# Rab34 Ras-related protein Rab-34, Mus musculus

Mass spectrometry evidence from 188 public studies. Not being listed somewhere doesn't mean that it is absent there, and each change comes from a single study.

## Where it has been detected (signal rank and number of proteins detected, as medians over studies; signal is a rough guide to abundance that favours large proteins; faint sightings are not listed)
KP-1 cells; #460 of 3600 (1 study)
KPK cells; #810 of 3700 (1 study)
cortical astrocytes; #1100 of 6500 (1 study)
cancer-associated fibroblasts; #1100 of 5500 (1 study)
thymus; #1400 of 8000 (1 study)
reticulocytes; #780 of 2000 (1 study)
primary neurons; #1800 of 9200 (1 study)
LLC cells; #1500 of 5500 (1 study)
MEF cells; #1500 of 5100 (1 study)
NSC-34 cells; #1600 of 6300 (1 study)
tenocytes; #1600 of 6200 (1 study)
subcutaneous adipose tissue; #1700 of 6200 (2 studies, 1300 to 2100)
visceral adipose tissue; #1700 of 6300 (2 studies, 1400 to 2000)
Pfa1 cells; #1400 of 4100 (1 study)
embryonic fibroblasts; #1800 of 6400 (21 studies, middle half 1300 to 2200)
B16 cells; #1700 of 5600 (1 study)
primary myoblasts; #1600 of 5000 (2 studies, 1600 to 1700)
fibroblasts; #1800 of 6400 (2 studies, 1600 to 2100)
B16-F10 cells; #2000 of 7400 (1 study)
GT1-7 cells; #1400 of 3700 (1 study)
lung fibroblasts; #2000 of 7100 (1 study)
ovary; #2000 of 6900 (2 studies, 950 to 3000)
pancreatic cancer cells; #2000 of 7100 (1 study)
epididymal white adipose tissue; #2000 of 6200 (3 studies, 1200 to 2700)
NIH-3T3 cells; #1800 of 4900 (7 studies, 1300 to 3700)
Y1 cells; #1500 of 3400 (1 study)
gonadal adipose tissue; #2100 of 6400 (1 study)
thoracic aorta; #2400 of 7900 (1 study)
C2C12 cells; #2300 of 7200 (1 study)
pancreatic cancer organoids; #1900 of 5100 (1 study)
calvarial osteoblasts; #1900 of 4800 (1 study)
podocytes; #2400 of 7400 (1 study)
NCU10K cells; #1700 of 3600 (1 study)
Hepa 1-6 cells; #2200 of 6100 (2 studies, 1700 to 2700)
olfactory bulb; #1700 of 3600 (1 study)
somites; #2500 of 7800 (1 study)
kidney; #2400 of 6600 (13 studies, middle half 2300 to 3100)
lung adenocarcinoma cells; #2200 of 5500 (1 study)
lymph node fibroblastic reticular cells; #1600 of 2800 (1 study)
sciatic nerve; #2500 of 6400 (5 studies, 1800 to 3600)
AML12 cells; #2400 of 5800 (2 studies, 2100 to 2600)
N9 microglia; #2500 of 6300 (1 study)
skin fibroblasts; #2400 of 5400 (1 study)
hepatoma cells; #3000 of 8600 (1 study)
anterior presomitic mesoderm; #2900 of 7800 (1 study)
pancreatic islets; #3000 of 8400 (3 studies, 2800 to 3400)
kidney tubules; #2600 of 6100 (2 studies, 2500 to 2600)
cultured microglia; #2800 of 7000 (1 study)
posterior presomitic mesoderm; #2900 of 7800 (1 study)
iKras PDAC cells; #2400 of 5100 (1 study)
pericytes; #2400 of 5000 (1 study)
adipose tissue; #2700 of 6500 (1 study)
subcutaneous white adipose tissue; #2600 of 6100 (3 studies, 2300 to 2800)
embryo head; #2900 of 7400 (1 study)
muscle satellite cells; #1700 of 2700 (1 study)
3T3-L1 adipocytes; #1900 of 3000 (1 study)
granulosa cells; #2000 of 3200 (1 study)
nucleus pulposus; #2300 of 4300 (1 study)
LM3 cells; #2700 of 5800 (1 study)
colon epithelial cells; #2500 of 4700 (1 study)
hypothalamus; #3100 of 7100 (3 studies, 2300 to 4500)
spinal cord stem cell cultures; #3200 of 7700 (1 study)
small cell lung cancer cells; #2800 of 5700 (1 study)
cerebellum; #3100 of 7000 (2 studies, 2500 to 3700)
CLU177 cells; #2400 of 4100 (1 study)
glomeruli; #3700 of 9700 (1 study)
testis; #3800 of 8900 (2 studies, 2200 to 5500)
neuroblastoma tumor; #3700 of 8200 (2 studies, 3100 to 4300)
muscle stem cells; #3100 of 5900 (2 studies, 2200 to 4100)
C2C12 myotubes; #3000 of 5400 (2 studies, 1800 to 4200)
cardiac outflow tract; #3300 of 6200 (1 study)
stomach; #3600 of 7700 (2 studies, 3500 to 3800)
gonadal white adipocytes; #3600 of 7600 (1 study)
brown adipose tissue; #3100 of 5300 (6 studies, 1900 to 3400)
IMG microglial cells; #3700 of 7700 (2 studies, 2400 to 5000)
RAW264.7 cells; #3000 of 5100 (2 studies, 2900 to 3000)
aorta; #3000 of 4800 (1 study)
lung; #3700 of 7400 (8 studies, middle half 3000 to 3800)
CD8+ T cells; #3800 of 7700 (2 studies, 3300 to 4300)
colon; #4100 of 8800 (3 studies, 1900 to 4800)
embryo; #3400 of 5700 (1 study)
dorsal root ganglion; #4000 of 7900 (3 studies, 2000 to 4100)
kidney glomerulus; #4200 of 8800 (1 study)
mIMCD-3 cells; #3100 of 4700 (1 study)
gastruloids; #3400 of 5500 (1 study)
head; #3500 of 5800 (1 study)
MIN6 cells; #4500 of 8300 (1 study)
ML-1 cells; #4100 of 7000 (1 study)
thalamus; #4600 of 8800 (1 study)
bone marrow-derived macrophages; #4000 of 6300 (5 studies, 3300 to 5200)
cerebral cortex; #4400 of 7600 (2 studies, 4100 to 4700)
hippocampal neurons; #4500 of 8000 (1 study)
embryonic stem cells; #4500 of 7200 (3 studies, 2600 to 4900)
large intestine; #4500 of 7300 (1 study)
brain; #4700 of 7800 (7 studies, 3100 to 5100)
astrocytes; #4200 of 6100 (1 study)
skeletal muscle; #4600 of 7500 (2 studies, 4100 to 5200)
brain endothelial cells; #4600 of 7200 (1 study)
E0771 cells; #4200 of 6000 (1 study)
spleen; #5000 of 8100 (3 studies, 3700 to 5700)
liver; #5700 of 11000 (1 study)
spermatogonia; #4900 of 7300 (1 study)
cortical neurons; #5300 of 8600 (1 study)
intestine; #5300 of 8000 (1 study)
mammary xenograft tumor (Homo sapiens with Mus musculus); #5400 of 8300 (1 study)
striatum; #5400 of 8300 (2 studies, 4700 to 6100)

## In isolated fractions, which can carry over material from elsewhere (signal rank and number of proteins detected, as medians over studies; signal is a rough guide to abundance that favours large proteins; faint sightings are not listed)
brain endothelial cells, extracellular vesicles; #340 of 4900 (1 study)
GT1-7 cells, mitochondria; #480 of 3400 (1 study)
RAW264.7 cells, phagosomes; #480 of 2800 (1 study)
mesothelial cells, membranes; #860 of 6000 (1 study)
GT1-7 cells, light organelle pellet; #690 of 3500 (1 study)
E0771 LM2 cells, plasma membrane; #830 of 3300 (1 study)
C2C12 cells, cytoplasm; #1600 of 6900 (1 study)
small intestinal epithelial cells, membranes; #1700 of 6400 (1 study)
brain microvessels, microvascular fragments; #2400 of 9100 (1 study)

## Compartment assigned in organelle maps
plasma membrane (UniProt gives cytoplasm and Golgi); E14TG2a cells

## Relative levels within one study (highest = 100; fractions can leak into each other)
cultured microglia 100, microglia 12
kidney 100, brain 51, liver 40
gonadal adipose tissue 100, subcutaneous white adipose tissue 92, kidney 60, lung 59, down to brain 31
sciatic nerve 100, dorsal root ganglion 47, dorsal spinal cord 39, paw skin 23
fractions of 4T1 cells: small extracellular vesicles 100, large extracellular vesicles 33, 2800 g pellet 22, blebbisomes 17, down to motile vesicles 15

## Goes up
Beng50 vs untreated, wild-type cells [cultured mouse cells with wild-type ZNG1]: 1.6× (n=4)
48 h of epiblast-like cell induction vs untreated [mouse embryonic stem cells (E14TG2a) differentiated towards epiblast-like cells]: 2.2× (n=4)
72 h of epiblast-like cell induction vs untreated [mouse embryonic stem cells (E14TG2a) differentiated towards epiblast-like cells]: 2.8× (n=4)
72 h vs 0 h [mouse embryonic stem cell-derived gastruloids]: 1.5× (n=3)
96 h vs 0 h [mouse embryonic stem cell-derived gastruloids]: 1.7× (n=3)
120 h vs 0 h [mouse embryonic stem cell-derived gastruloids]: 2.1× (n=3)
hepatocyte Tsc1 knockout with RagA GTP vs wild type [livers of adult female mice after 24 h fasting]: 1.5× (n=4)
hepatocyte-specific Atg7 knockout vs control [cytoplasmic fraction of livers from 3-month-old C57BL/6 mice]: 4×
hepatocyte Atg7 knockout with p62 S351A vs control [cytoplasmic fraction of livers from 3-month-old C57BL/6 mice]: 3.1×
day 21 vs day 7 of osteogenic differentiation [matrix vesicles isolated from extracellular matrix of MC3T3-E1 mouse osteoblast cultures]: 1.7× (n=3)
Ndufs4 knockout vs non-targeting control [allograft tumors of mouse melanoma cells grown in C57BL/6 mice]: 1.4× (n=4)
cerulein-induced acute pancreatitis vs sham [pancreas of mice]: 1.8× (n=6)
beta-cell Vps41 knockout vs floxed control [pancreatic islets of female mice]: 1.9× (n=3)
early pachytene vs zygotene spermatocytes [sorted male germ cells from mouse testis]: 1.9× (n=3)

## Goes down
day 3 vs day 0 of reprogramming, wild-type [mouse embryonic fibroblasts and early iPSC colonies during reprogramming with Yamanaka factors]: 2.4× (n=3)
day 3 vs day 0 of reprogramming, CYLD-deficient [mouse embryonic fibroblasts and early iPSC colonies during reprogramming with Yamanaka factors]: 2.2× (n=3)
medium from Atg7 knockout adipocytes vs medium from wild type adipocytes, both on high-fat diet [medium conditioned for 24 h by gonadal white adipose tissue adipocytes from high-fat-diet-fed mice]: 2.4× (n=4)
early diplotene vs late pachytene spermatocytes [sorted male germ cells from mouse testis]: 2.5× (n=3)

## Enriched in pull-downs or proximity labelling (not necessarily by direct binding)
FZD4-BioID pull-down vs GFP-BioID pull-down [streptavidin pull-downs of V5-FZD4-BioID from mouse bEnd.3 brain endothelial cells vs streptavidin pull-downs of GFP-BioID from mouse bEnd.3 brain endothelial cells]: 2.6× (n=2)
anti-PER2 immunoprecipitation vs IgG control, wild-type extract [immunoprecipitates from liver nuclear extracts of mice]: 2.4× (n=2)

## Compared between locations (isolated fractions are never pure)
big EVs vs small EVs [Mus musculus 4T1 cells]: 4.8× lower (n=3)
MoVes vs small EVs [extracellular vesicles from mouse 4T1 breast cancer cells]: 5.7× lower (n=3)
MoVes vs large EVs [extracellular vesicles from mouse 4T1 breast cancer cells]: 2.4× lower (n=3)
BFP-positive vs reporter-negative cells [FACS-sorted cells from mouse embryonic stem cell-derived gastruloids]: 2.5× lower (n=3)
RFP-positive vs reporter-negative cells [FACS-sorted cells from mouse embryonic stem cell-derived gastruloids]: 1.6× lower (n=3)
kidney vs brain [Mus musculus]: 1.9× higher (n=2)
kidney vs liver, ZT4 [Mus musculus nuclear extract]: quantified only in Kidney ZT4 (n=3)
liver vs brain [Mus musculus]: 1.3× lower (n=2)
mesangial cells vs endothelial cells [Mus musculus]: 3.5× higher (n=5)